Tudor domain-containing protein 7 (TDRD7) in Gallus gallus

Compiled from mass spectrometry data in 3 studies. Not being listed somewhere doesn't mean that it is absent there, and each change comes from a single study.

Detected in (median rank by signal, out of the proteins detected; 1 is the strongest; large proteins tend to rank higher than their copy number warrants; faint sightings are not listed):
bursa of Fabricius (Gallus gallus with Reticuloendotheliosis virus) — no. 2600 of 5600 (1 study)
liver — no. 3700 of 5300 (1 study)

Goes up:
day 15 vs day 1 of chondrogenic culture [chondrogenic micromass cultures from chicken embryonic limb bud chondroprogenitor cells]: 5.6-fold (n=3)
day 6 vs day 1 of chondrogenic culture [chondrogenic micromass cultures from chicken embryonic limb bud chondroprogenitor cells]: 1.5-fold (n=3)